Title: CED-5 (ced-5) in Caenorhabditis elegans

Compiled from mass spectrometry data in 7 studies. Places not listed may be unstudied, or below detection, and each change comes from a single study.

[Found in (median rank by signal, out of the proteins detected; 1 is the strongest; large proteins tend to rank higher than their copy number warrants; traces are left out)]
- whole organism | rank 2600 of 4800 (2 studies)
- young adult | rank 3000 of 5400 (1 study)
- whole animal | rank 3000 of 5200 (2 studies, 2100 to 3900)

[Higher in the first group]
- day 6 vs day 0, wild type — insoluble protein aggregates from Caenorhabditis elegans — 1.9-fold (n=3)

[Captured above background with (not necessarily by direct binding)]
- Sip1 pull-down vs pre-immune serum control, at 20 °C — antiserum co-immunoprecipitations from lysate of mixed-stage Caenorhabditis elegans worms — quantified only in Sip1 20 °C (n=3)